## DUF4302 domain-containing protein (BT_3961), Bacteroides thetaiotaomicron [Q8A0R0]

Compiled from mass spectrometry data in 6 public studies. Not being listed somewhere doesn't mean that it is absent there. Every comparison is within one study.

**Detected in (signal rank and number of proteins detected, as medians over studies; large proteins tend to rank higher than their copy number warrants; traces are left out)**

cultured cells [#580 of 2000 (3 studies, 400 to 1000)]
cultured cells (Bacteroides thetaiotaomicron with Agathobacter rectalis) [#710 of 2000 (1 study)]

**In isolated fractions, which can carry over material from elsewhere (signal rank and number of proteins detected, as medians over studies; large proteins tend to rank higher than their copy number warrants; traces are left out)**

cultured cells, outer membrane vesicles [#50 of 760 (1 study)]
cultured cells, membranes [#410 of 3200 (1 study)]

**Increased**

Bacteroides thetaiotaomicron VPI-5482 cultures in minimal medium | egg-white protein vs glucose as sole carbon source | 3.1-fold (n=3)
Bacteroides thetaiotaomicron grown anaerobically in mGAM medium | co-culture with Agathobacter rectalis vs mono-culture | 1.9-fold (n=4)
whole cells of Bacteroides thetaiotaomicron VPI-5482 | ppGpp0 in rokA deletion vs rokA deletion alone | 2-fold (n=5)

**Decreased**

outer membrane vesicles from cultures of Bacteroides thetaiotaomicron VPI-5482 | glucose-6-phosphate dehydrogenase (BT1221) deletion vs wild type | 3.4-fold (n=5)
whole cells of Bacteroides thetaiotaomicron VPI-5482 | BT1221 (G6PDH) deletion vs wild type | 2.5-fold (n=6)
whole cells of Bacteroides thetaiotaomicron VPI-5482 | rokA (glucokinase) deletion vs wild type | 2.6-fold (n=5)